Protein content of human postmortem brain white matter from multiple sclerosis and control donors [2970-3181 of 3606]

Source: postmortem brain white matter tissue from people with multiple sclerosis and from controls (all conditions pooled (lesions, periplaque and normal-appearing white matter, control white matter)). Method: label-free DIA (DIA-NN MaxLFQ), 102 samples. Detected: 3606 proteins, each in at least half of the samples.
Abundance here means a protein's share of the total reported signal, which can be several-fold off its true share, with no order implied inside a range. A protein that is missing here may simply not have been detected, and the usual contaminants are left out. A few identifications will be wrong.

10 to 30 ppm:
* AASS (Alpha-aminoadipic semialdehyde synthase, mitochondrial)
* ABCB9 (ABC-type oligopeptide transporter ABCB9)
* ABRACL (Costars family protein ABRACL)
* ACADL (Long-chain specific acyl-CoA dehydrogenase, mitochondrial)
* ACOT8 (Acyl-coenzyme A thioesterase 8)
* ACOX3 (Peroxisomal acyl-coenzyme A oxidase 3)
* ACSL4 (Long-chain-fatty-acid--CoA ligase 4)
* ACTN3 (Alpha-actinin-3)
* ADA (Adenosine deaminase)
* ADCY5 (Adenylate cyclase type 5)
* ADHFE1 (Hydroxyacid-oxoacid transhydrogenase, mitochondrial)
* AGPAT4 (1-acyl-sn-glycerol-3-phosphate acyltransferase delta)
* AMBP (Protein AMBP)
* APOC2 (Apolipoprotein C-II)
* APOC3 (Apolipoprotein C-III)
* ARFGEF1 (Brefeldin A-inhibited guanine nucleotide-exchange protein 1)
* ARFGEF2 (Brefeldin A-inhibited guanine nucleotide-exchange protein 2)
* ARHGAP23 (Rho GTPase-activating protein 23)
* ARHGAP26 (Rho GTPase-activating protein 26)
* ARHGEF11 (Rho guanine nucleotide exchange factor 11)
* ARHGEF12 (Rho guanine nucleotide exchange factor 12)
* ARMC1 (Armadillo repeat-containing protein 1)
* ARMCX3 (Armadillo repeat-containing X-linked protein 3)
* ATG13 (Autophagy-related protein 13)
* ATG2A (Autophagy-related protein 2 homolog A)
* ATG2B (Autophagy-related protein 2 homolog B)
* AVL9 (Late secretory pathway protein AVL9 homolog)
* AZGP1 (Zinc-alpha-2-glycoprotein)
* BID (BH3-interacting domain death agonist)
* BLOC1S2 (Biogenesis of lysosome-related organelles complex 1 subunit 2)
* BSN (Protein bassoon)
* C19orf25 (UPF0449 protein C19orf25)
* C1QB (Complement C1q subcomponent subunit B)
* C2CD5 (C2 domain-containing protein 5)
* C4B (Complement C4-B)
* CA8 (Carbonic anhydrase-related protein)
* CAMKK1 (Calcium/calmodulin-dependent protein kinase kinase 1)
* CARMIL2 (Capping protein, Arp2/3 and myosin-I linker protein 2)
* CCDC25 (Coiled-coil domain-containing protein 25)
* CD2BP2 (CD2 antigen cytoplasmic tail-binding protein 2)
* CD58 (Lymphocyte function-associated antigen 3)
* CDH20 (Cadherin-20)
* CIAO2B (Cytosolic iron-sulfur assembly component 2B)
* CLIP1 (CAP-Gly domain-containing linker protein 1)
* CLMN (Calmin)
* CTSS (Cathepsin S)
* DDX46 (Probable ATP-dependent RNA helicase DDX46)
* DENND5A (DENN domain-containing protein 5A)
* DLG3 (Disks large homolog 3)
* DMAC2L (ATP synthase subunit s, mitochondrial)
* DOCK9 (Dedicator of cytokinesis protein 9)
* EGFR (Epidermal growth factor receptor)
* EIF2A (Eukaryotic translation initiation factor 2A)
* EIF2B1 (Translation initiation factor eIF2B subunit alpha)
* EIF4G3 (Eukaryotic translation initiation factor 4 gamma 3)
* ERH (Enhancer of rudimentary homolog)
* F13A1 (Coagulation factor XIII A chain)
* FAM120B (Constitutive coactivator of peroxisome proliferator-activated receptor gamma)
* FOLR2 (Folate receptor beta)
* FRYL (Protein furry homolog-like)
* GBP1 (Guanylate-binding protein 1)
* GDAP1L1 (Ganglioside-induced differentiation-associated protein 1-like 1)
* GK (Glycerol kinase)
* GNS (N-acetylglucosamine-6-sulfatase)
* GSTM4 (Glutathione S-transferase Mu 4)
* GUCY1A1 (Guanylate cyclase soluble subunit alpha-1)
* H2AC4/H2AC25/H2AC6 (Histone H2A type 1-B/E)
* HAAO (3-hydroxyanthranilate 3,4-dioxygenase)
* HBG2 (Hemoglobin subunit gamma-2)
* HCFC1 (Host cell factor 1)
* HECTD4 (Probable E3 ubiquitin-protein ligase HECTD4)
* HNRNPLL (Heterogeneous nuclear ribonucleoprotein L-like)
* HSD17B11 (Estradiol 17-beta-dehydrogenase 11)
* HSPBP1 (Hsp70-binding protein 1)
* HTT (Huntingtin)
* IFI16 (Gamma-interferon-inducible protein 16)
* ITFG1 (T-cell immunomodulatory protein)
* ITGAX (Integrin alpha-X)
* ITPA (Inosine triphosphate pyrophosphatase)
* ITPR1 (Inositol 1,4,5-trisphosphate-gated calcium channel ITPR1)
* KATNAL1 (Katanin p60 ATPase-containing subunit A-like 1)
* KATNB1 (Katanin p80 WD40 repeat-containing subunit B1)
* KCNJ10 (ATP-sensitive inward rectifier potassium channel 10)
* KCTD16 (BTB/POZ domain-containing protein KCTD16)
* KIFAP3 (Kinesin-associated protein 3)
* LAMA1 (Laminin subunit alpha-1)
* LARS2 (Leucine--tRNA ligase, mitochondrial)
* LBP (Lipopolysaccharide-binding protein)
* LPCAT4 (Lysophospholipid acyltransferase LPCAT4)
* LPGAT1 (Acyl-CoA:lysophosphatidylglycerol acyltransferase 1)
* LRRFIP1 (Leucine-rich repeat flightless-interacting protein 1)
* LSP1 (Lymphocyte-specific protein 1)
* MAGI2 (Membrane-associated guanylate kinase, WW and PDZ domain-containing protein 2)
* MAP2K6 (Dual specificity mitogen-activated protein kinase kinase 6)
* MAST1 (Microtubule-associated serine/threonine-protein kinase 1)
* MAST3 (Microtubule-associated serine/threonine-protein kinase 3)
* MATN2 (Matrilin-2)
* MPDZ (Multiple PDZ domain protein)
* MPRIP (Myosin phosphatase Rho-interacting protein)
* MTOR (Serine/threonine-protein kinase mTOR)
* NACAD (NAC-alpha domain-containing protein 1)
* NBAS (NBAS subunit of NRZ tethering complex)
* NCOA7 (Nuclear receptor coactivator 7)
* NDUFA1 (NADH dehydrogenase [ubiquinone] 1 alpha subcomplex subunit 1)
* NDUFAF2 (NADH dehydrogenase [ubiquinone] 1 alpha subcomplex assembly factor 2)
* NDUFV3 (NADH dehydrogenase [ubiquinone] flavoprotein 3, mitochondrial)
* NSDHL (Sterol-4-alpha-carboxylate 3-dehydrogenase, decarboxylating)
* OGFR (Opioid growth factor receptor)
* OGN (Mimecan)
* OSBPL3 (Oxysterol-binding protein-related protein 3)
* OSBPL9 (Oxysterol-binding protein-related protein 9)
* PAIP1 (Polyadenylate-binding protein-interacting protein 1)
* PALM2AKAP2 (PALM2-AKAP2 fusion protein)
* PANK2 (Pantothenate kinase 2, mitochondrial)
* PCBP4 (Poly(rC)-binding protein 4)
* PDE2A (cGMP-dependent 3',5'-cyclic phosphodiesterase)
* PDE8A (High affinity cAMP-specific and IBMX-insensitive 3',5'-cyclic phosphodiesterase 8A)
* PDP1 ([Pyruvate dehydrogenase [acetyl-transferring]]-phosphatase 1, mitochondrial)
* PDS5A (Sister chromatid cohesion protein PDS5 homolog A)
* PELO (Protein pelota homolog)
* PHKB (Phosphorylase b kinase regulatory subunit beta)
* PHLDA3 (Pleckstrin homology-like domain family A member 3)
* PI4KA (Phosphatidylinositol 4-kinase alpha)
* PIK3C3 (Phosphatidylinositol 3-kinase catalytic subunit type 3)
* PKIG (cAMP-dependent protein kinase inhibitor gamma)
* PKN1 (Serine/threonine-protein kinase N1)
* PLA2G6 (85/88 kDa calcium-independent phospholipase A2)
* PLCXD3 (PI-PLC X domain-containing protein 3)
* PLD2 (Phospholipase D2)
* PLEKHA7 (Pleckstrin homology domain-containing family A member 7)
* PLXNC1 (Plexin-C1)
* PNPT1 (Polyribonucleotide nucleotidyltransferase 1, mitochondrial)
* PPFIA2 (Liprin-alpha-2)
* PPOX (Protoporphyrinogen oxidase)
* PPP2R5A (Serine/threonine-protein phosphatase 2A 56 kDa regulatory subunit alpha isoform)
* PRRT3 (Proline-rich transmembrane protein 3)
* PRUNE2 (Protein prune homolog 2)
* PSMB10 (Proteasome subunit beta type-10)
* PTPRE (Receptor-type tyrosine-protein phosphatase epsilon)
* PYCARD (Apoptosis-associated speck-like protein containing a CARD)
* RAB11FIP5 (Rab11 family-interacting protein 5)
* RAB3C (Ras-related protein Rab-3C)
* RALY (RNA-binding protein Raly)
* RANBP9 (Ran-binding protein 9)
* RAP1GAP2 (Rap1 GTPase-activating protein 2)
* RAPGEF2 (Rap guanine nucleotide exchange factor 2)
* RFFL (E3 ubiquitin-protein ligase rififylin)
* RFTN1 (Raftlin)
* RFTN2 (Raftlin-2)
* RIMOC1 (RAB7A-interacting MON1-CCZ1 complex subunit 1)
* ROMO1 (Reactive oxygen species modulator 1)
* RPA2 (Replication protein A 32 kDa subunit)
* RPL37A (Large ribosomal subunit protein eL43)
* RUFY2 (RUN and FYVE domain-containing protein 2)
* SERPINB9 (Serpin B9)
* SERPINH1 (Serpin H1)
* SF1 (Splicing factor 1)
* SF3B1 (Splicing factor 3B subunit 1)
* SIRT5 (NAD-dependent protein deacylase sirtuin-5, mitochondrial)
* SLC20A2 (Sodium-dependent phosphate transporter 2)
* SLC24A2 (Sodium/potassium/calcium exchanger 2)
* SLC25A20 (Mitochondrial carnitine/acylcarnitine carrier protein)
* SLC6A1 (Sodium- and chloride-dependent GABA transporter 1)
* SMARCC2 (SWI/SNF complex subunit SMARCC2)
* SMC3 (Structural maintenance of chromosomes protein 3)
* SMU1 (WD40 repeat-containing protein SMU1)
* SNRPF (Small nuclear ribonucleoprotein F)
* SOX10 (Transcription factor SOX-10)
* SPAG9 (C-Jun-amino-terminal kinase-interacting protein 4)
* SPIRE1 (Protein spire homolog 1)
* SPTLC1 (Serine palmitoyltransferase 1)
* SPTLC2 (Serine palmitoyltransferase 2)
* SRP72 (Signal recognition particle subunit SRP72)
* SRPK2 (SRSF protein kinase 2)
* STARD10 (START domain-containing protein 10)
* STMN3 (Stathmin-3)
* STT3A (Dolichyl-diphosphooligosaccharide--protein glycosyltransferase subunit STT3A)
* STXBP5L (Syntaxin-binding protein 5-like)
* SUPT16H (FACT complex subunit SPT16)
* SYAP1 (Synapse-associated protein 1)
* SYT7 (Synaptotagmin-7)
* TBCE (Tubulin-specific chaperone E)
* TCEA1 (Transcription elongation factor A protein 1)
* TCEAL5/TCEAL6/TCEAL3 (Transcription elongation factor A protein-like 5)
* TECPR1 (Tectonin beta-propeller repeat-containing protein 1)
* TECPR2 (Tectonin beta-propeller repeat-containing protein 2)
* TGFBI (Transforming growth factor-beta-induced protein ig-h3)
* THRAP3 (Thyroid hormone receptor-associated protein 3)
* TIMM50 (Mitochondrial import inner membrane translocase subunit TIM50)
* TMA7 (Translation machinery-associated protein 7)
* TMEM126A (Transmembrane protein 126A)
* TMEM192 (Transmembrane protein 192)
* TMLHE (Trimethyllysine dioxygenase, mitochondrial)
* TNIK (TRAF2 and NCK-interacting protein kinase)
* TNXB (Tenascin-X)
* TOP2B (DNA topoisomerase 2-beta)
* TOR1AIP1 (Torsin-1A-interacting protein 1)
* TRIM25 (E3 ubiquitin/ISG15 ligase TRIM25)
* TTYH2 (Protein tweety homolog 2)
* TXN2 (Thioredoxin, mitochondrial)
* UBE3A (Ubiquitin-protein ligase E3A)
* VGF (Neurosecretory protein VGF)
* VPS35L (VPS35 endosomal protein-sorting factor-like)
* VPS37B (Vacuolar protein sorting-associated protein 37B)
* VWA1 (von Willebrand factor A domain-containing protein 1)
* WDR26 (WD repeat-containing protein 26)
* WNK2 (Serine/threonine-protein kinase WNK2)
* WWC1 (Protein KIBRA)
* XIAP (E3 ubiquitin-protein ligase XIAP)
* ZC2HC1A (Zinc finger C2HC domain-containing protein 1A)
* ZC3HAV1 (Zinc finger CCCH-type antiviral protein 1)
* ZMPSTE24 (CAAX prenyl protease 1 homolog)